LPGAT1 – Acyl-CoA:lysophosphatidylglycerol acyltransferase 1 in Homo sapiens (entries 1 to 188 of 377)

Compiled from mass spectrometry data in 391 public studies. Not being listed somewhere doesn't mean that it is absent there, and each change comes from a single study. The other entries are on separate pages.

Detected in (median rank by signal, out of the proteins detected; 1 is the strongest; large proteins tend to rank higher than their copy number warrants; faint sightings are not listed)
- NCI-H660 cells — #480 of 9500 (1 study)
- liver spheroids — #890 of 3700 (2 studies, 860 to 920)
- induced hepatocytes — #1200 of 5900 (1 study)
- bile duct — #1100 of 4600 (1 study)
- CA1 region of hippocampus — #1200 of 5300 (1 study)
- HMy2.C1R cells — #1600 of 7700 (1 study)
- sputum — #1000 of 2600 (1 study)
- NT2-D1 cells — #1400 of 4800 (1 study)
- blood neutrophils — #1400 of 3800 (9 studies, middle half 1100 to 1600)
- jejunal enterocytes — #1800 of 6200 (1 study)
- intestinal organoid monolayers (Homo sapiens with microbial community) — #1800 of 6300 (1 study)
- AsPC-1 cells — #1700 of 5300 (2 studies, 1700 to 1800)
- neutrophils — #1400 of 3200 (3 studies, 1300 to 2000)
- pancreatic duct-like organoids — #1600 of 4200 (1 study)
- OV231 cells — #2200 of 7200 (1 study)
- HBLAK cells — #1300 of 2400 (1 study)
- hepatocyte spheroids — #1500 of 3200 (3 studies, 1500 to 2300)
- hippocampus — #2100 of 5300 (1 study)
- bone marrow mesenchymal stem cells — #1800 of 4000 (1 study)
- iPSC-derived endothelial cells — #2400 of 6700 (1 study)
- D283 Med cells — #2800 of 9600 (1 study)
- diffuse intrinsic pontine glioma cells — #1900 of 4100 (1 study)
- adrenal gland — #2300 of 6300 (3 studies, 2300 to 3500)
- MDA-MB-468 cells — #2500 of 6700 (3 studies, 2000 to 3400)
- monocytes — #1600 of 2800 (1 study)
- iPSC-derived neurons — #2800 of 8100 (3 studies, 2500 to 3200)
- monocytes (Homo sapiens with Zika virus) — #1700 of 2800 (1 study)
- jejunal mucosa — #2500 of 6400 (1 study)
- N/TERT-1 keratinocytes — #2600 of 6900 (1 study)
- hepatocytes — #2000 of 4100 (7 studies, 1500 to 2500)
- subcutaneous adipose tissue — #2200 of 4800 (2 studies, 1100 to 3300)
- Huh7 cells (Homo sapiens with MERS coronavirus) — #2700 of 6900 (1 study)
- bronchoalveolar lavage fluid — #2200 of 4600 (1 study)
- cancer-associated fibroblasts — #2600 of 6400 (1 study)
- JHOC-5 cells — #2700 of 6900 (2 studies, 2300 to 3100)
- HepaRG cells — #1600 of 2400 (1 study)
- lymphoblastoid cells — #2000 of 3600 (2 studies, 1500 to 2600)
- primary hepatocytes — #2500 of 5400 (2 studies, 2400 to 2600)
- A549-hACE2 cells (Homo sapiens with Severe acute respiratory syndrome coronavirus 2) — #2800 of 6700 (1 study)
- A549-hACE2 cells — #2800 of 6700 (1 study)
- A549 cells (Homo sapiens with Influenza A virus) — #2900 of 7100 (4 studies, 2700 to 4000)
- low-density neutrophils — #2000 of 3200 (1 study)
- Huh7 cells — #3000 of 7500 (8 studies, middle half 2400 to 4400)
- liver — #2500 of 4900 (15 studies, middle half 2200 to 3000)
- entorhinal cortex — #2500 of 4800 (1 study)
- PEO1 cells — #2900 of 6300 (1 study)
- glioblastoma primary cells — #2000 of 3200 (1 study)
- proximal tubular epithelial cells — #2900 of 6400 (1 study)
- perirhinal cortex — #2600 of 4900 (1 study)
- Huh7 cells (Homo sapiens with Severe acute respiratory syndrome coronavirus 2) — #3200 of 7600 (1 study)
- A549 cells (Homo sapiens with Simian adenovirus Y25 with Severe acute respiratory syndrome coronavirus 2) — #3000 of 6400 (1 study)
- Huh1 cells — #2900 of 5900 (2 studies, 2300 to 3400)
- OVCAR-3 cells — #3500 of 8700 (2 studies, 3000 to 4100)
- peripheral blood AML blasts — #2900 of 5500 (1 study)
- low-grade serous ovarian cancer cells — #2200 of 3400 (1 study)
- breast tumor — #3200 of 6700 (1 study)
- iPSC-derived cardiomyocytes — #3100 of 6300 (2 studies, 2900 to 3200)
- mature monocyte-derived dendritic cells (Homo sapiens with human herpesvirus 2) — #2400 of 3800 (1 study)
- HL-60 cells — #3000 of 5900 (1 study)
- LNCaP cells — #3700 of 8800 (1 study)
- AML blasts — #3000 of 5800 (2 studies, 2600 to 3300)
- ARPE-19 cells — #3600 of 8300 (1 study)
- metastatic pancreatic ductal adenocarcinoma tumor — #3300 of 7000 (1 study)
- iPSC-derived cardiac cells — #3300 of 6800 (1 study)
- A549 cells (Homo sapiens with Severe acute respiratory syndrome coronavirus 2) — #3000 of 6000 (2 studies, 2900 to 3200)
- monocyte-derived macrophages — #2800 of 5000 (4 studies, 1500 to 3700)
- synovial membrane — #3300 of 7000 (1 study)
- T-REx-293 cells — #3700 of 8900 (1 study)
- SeAx cells — #2300 of 3500 (1 study)
- colorectal cancer organoids — #3200 of 6400 (1 study)
- HUVEC-CS cells — #3100 of 5900 (1 study)
- temporal artery — #2600 of 4200 (1 study)
- SK-N-BE(2) cells — #3200 of 6600 (2 studies, 2900 to 3600)
- monocyte-derived mature dendritic cells (Homo sapiens with Human alphaherpesvirus 1) — #2500 of 3900 (1 study)
- SH-SY5Y cells — #3600 of 8000 (10 studies, middle half 3000 to 4400)
- neurons — #3100 of 5800 (1 study)
- limbal epithelial stem cells — #2600 of 4100 (1 study)
- iPSC-derived cortical neurons — #2800 of 4600 (1 study)
- craniopharyngioma — #3000 of 5300 (1 study)
- Huh7 cells (Homo sapiens with SARS coronavirus) — #3300 of 6500 (1 study)
- C3A cells — #2400 of 3400 (1 study)
- NCI-H2030 cells — #3000 of 5000 (1 study)
- HFFF-TERT fibroblasts (Homo sapiens with human cytomegalovirus) — #3600 of 7300 (1 study)
- low-grade serous ovarian carcinoma cell lines — #3100 of 5500 (1 study)
- prostate cancer cells — #4100 of 9600 (1 study)
- mesenchymal stem cells — #3500 of 6800 (1 study)
- monocyte-derived mature dendritic cells (Homo sapiens with Human alphaherpesvirus 2) — #2600 of 3900 (1 study)
- MAST109 cells — #4000 of 8700 (1 study)
- double-positive cells — #3200 of 5800 (1 study)
- GP2d cells — #3300 of 6200 (1 study)
- OV81.2 cells — #3600 of 7200 (1 study)
- COR-L24 cells — #3900 of 8500 (1 study)
- PC-3 cells — #4100 of 9000 (1 study)
- SK-MEL-239 cells — #2900 of 4700 (1 study)
- SK-N-BE(2) cells (Homo sapiens with Human alphaherpesvirus 3) — #3200 of 5600 (1 study)
- right atrium — #3100 of 5300 (1 study)
- KCNR cells — #4000 of 8700 (1 study)
- iPSC-derived microglia — #3500 of 6500 (1 study)
- hepatic stellate cells — #3500 of 6400 (1 study)
- cultured breast cell line — #3600 of 6900 (1 study)
- intestinal epithelial cell monolayers — #3200 of 5500 (1 study)
- SK-MEL-28 cells — #4500 of 11000 (1 study)
- Caco-2 cells (Homo sapiens with Severe acute respiratory syndrome coronavirus 2) — #3500 of 6300 (2 studies, 2300 to 4700)
- prefrontal cortex — #4100 of 8500 (1 study)
- peripheral blood leukemia cells — #3300 of 5600 (3 studies, 2900 to 3700)
- peripheral blood mononuclear cells — #3500 of 6300 (2 studies, 3100 to 3900)
- A549 cells — #3600 of 6700 (22 studies, middle half 2900 to 4100)
- articular chondrocytes — #3800 of 7200 (1 study)
- occipital artery — #2900 of 4200 (1 study)
- NALM-6 cells — #4000 of 8100 (1 study)
- colorectal tumor — #4000 of 8000 (2 studies, 2900 to 5200)
- pancreatic islets — #3400 of 5800 (2 studies, 2800 to 4000)
- A549 cells (Homo sapiens with Human adenovirus C serotype 5) — #3400 of 5600 (1 study)
- bone marrow mesenchymal stromal cells — #3400 of 5800 (1 study)
- leukemic stem/progenitor cells — #4000 of 7800 (1 study)
- neural progenitor cells — #3400 of 5700 (1 study)
- MRC-5 cells — #3500 of 5900 (1 study)
- H4 cells — #3200 of 5100 (1 study)
- NB1 cells — #4100 of 8300 (2 studies, 3500 to 4800)
- white matter — #3800 of 6900 (1 study)
- LM2 cells — #3900 of 7400 (1 study)
- A375 cells — #4100 of 8000 (3 studies, 3400 to 5800)
- Calu-3 cells (Homo sapiens with Severe acute respiratory syndrome coronavirus 2) — #4000 of 7400 (3 studies, 3900 to 5100)
- HepAD38 cells — #3100 of 4400 (1 study)
- mobilized peripheral blood CD34+ cells — #4200 of 8300 (1 study)
- Hep3B2.1-7 cells — #3700 of 6600 (1 study)
- OVSAHO cells — #3300 of 5000 (1 study)
- dermal fibroblasts — #3600 of 6200 (4 studies, 1900 to 4600)
- KM12L4a cells — #3500 of 5600 (1 study)
- JeKo-1 cells — #3500 of 5500 (1 study)
- A549-ACE2 cells — #3400 of 5300 (2 studies, 2800 to 4000)
- QBI-293 cells — #3900 of 7000 (1 study)
- A549-ACE2 cells (Homo sapiens with Severe acute respiratory syndrome-related coronavirus) — #3200 of 4800 (1 study)
- pancreas — #3700 of 6200 (1 study)
- BT-20 cells — #4200 of 8100 (1 study)
- AGS cells — #3800 of 6500 (2 studies, 2900 to 4700)
- iPSC-derived dopaminergic neurons — #4400 of 8800 (1 study)
- HEK293T cells — #4000 of 7100 (12 studies, middle half 3600 to 5000)
- hTERT RPE-1 cells — #4000 of 7100 (1 study)
- MRC-5 cells (Homo sapiens with Simian adenovirus Y25 with Severe acute respiratory syndrome coronavirus 2) — #3700 of 5900 (1 study)
- Caco-2 cells — #3500 of 5200 (3 studies, 1600 to 4800)
- AML cells — #3700 of 6000 (1 study)
- cancer cell lines — #3900 of 6600 (1 study)
- testis — #3600 of 5700 (1 study)
- PANC-1 cells — #4200 of 7800 (3 studies, 4000 to 5500)
- LM3 cells — #3500 of 5300 (1 study)
- BE(2)-C cells — #4200 of 7400 (1 study)
- dermal microvascular endothelial cells — #3900 of 6700 (2 studies, 3700 to 4200)
- liver endothelial cells — #4400 of 8400 (1 study)
- A549-ACE2 cells (Homo sapiens with Severe acute respiratory syndrome coronavirus 2) — #3600 of 5500 (2 studies, 3200 to 4000)
- 293T cells — #4200 of 7600 (1 study)
- SCaBER cells — #3600 of 5400 (1 study)
- organotypic epidermis — #4000 of 6700 (1 study)
- MCF10A cells — #4200 of 7200 (5 studies, 3600 to 5000)
- medulloblastoma tumor — #4500 of 8300 (1 study)
- 293T cells (Homo sapiens with Severe acute respiratory syndrome coronavirus 2) — #4300 of 7600 (1 study)
- SUM159PT cells — #3700 of 5600 (1 study)
- RD cells — #4300 of 7700 (2 studies, 3100 to 5600)
- lung — #4900 of 9800 (2 studies, 3800 to 6000)
- 22Rv1 cells — #3900 of 6300 (4 studies, 2200 to 4400)
- A549 cells (Homo sapiens with Influenza B virus) — #3600 of 5300 (1 study)
- medulloblastoma — #4300 of 7700 (2 studies, 4300 to 4400)
- blood outgrowth endothelial cells — #4500 of 8300 (1 study)
- iPSC-derived neural cells — #4500 of 8300 (1 study)
- telencephalic organoids — #3800 of 5900 (1 study)
- HepG2 cells — #4500 of 8200 (9 studies, middle half 3800 to 4800)
- microglia — #4300 of 7200 (1 study)
- iPSC-derived macrophages — #4800 of 9100 (1 study)
- pancreatic tumor — #4600 of 8200 (2 studies, 3800 to 5300)
- cardiac organoids — #4100 of 6600 (1 study)
- HEK293 cells — #4400 of 7500 (11 studies, middle half 3500 to 5400)
- Calu-3 cells — #4400 of 7400 (2 studies, 3700 to 5100)
- MCF7 cells — #4500 of 7900 (2 studies, 4300 to 4700)
- K562 cells — #4600 of 8100 (1 study)
- patient-derived tumoroids — #4100 of 6600 (1 study)
- A-498 cells — #4400 of 7400 (1 study)
- liver metastasis — #4300 of 7000 (1 study)
- MDA-MB-231 cells — #4900 of 9300 (5 studies, 4000 to 6700)
- placenta barrier model — #4300 of 7000 (1 study)
- SNU-423 cells — #4200 of 6600 (1 study)
- CD4+ T cells — #4500 of 7700 (2 studies, 4300 to 4700)
- HFFF-TERT fibroblasts — #3900 of 5700 (1 study)
- NCI-H1568 cells — #4400 of 7200 (1 study)
- hESC-derived organoids — #4400 of 7200 (1 study)
- SK-BR-3 cells — #3900 of 5600 (1 study)
- lung endothelial cells — #4800 of 8500 (1 study)
- astrocytes — #3900 of 5600 (1 study)
- skin organoid epidermis — #4400 of 7100 (1 study)